**Caenorhabditis elegans tut-1 Cytoplasmic tRNA 2-thiolation protein 1**

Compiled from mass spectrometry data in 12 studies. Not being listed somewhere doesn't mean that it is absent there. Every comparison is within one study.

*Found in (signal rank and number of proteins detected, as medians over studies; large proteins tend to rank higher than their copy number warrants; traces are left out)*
  whole body — #2000 of 5300 (4 studies, 1400 to 3400)
  young adult — #2000 of 5400 (1 study)
  L4 larva — #2500 of 6000 (1 study)
  whole organism — #2700 of 4800 (4 studies, 1700 to 3300)
  whole animal — #3300 of 5500 (2 studies, 3000 to 3600)

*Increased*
  ncl-1 RNAi vs control RNAi at adult day 6 [whole adult Caenorhabditis elegans worms fed E. coli HT115]: 1.6-fold (n=5)
  ncl-1 RNAi vs control RNAi at adult day 12 [whole adult Caenorhabditis elegans worms fed E. coli HT115]: 1.5-fold (n=5)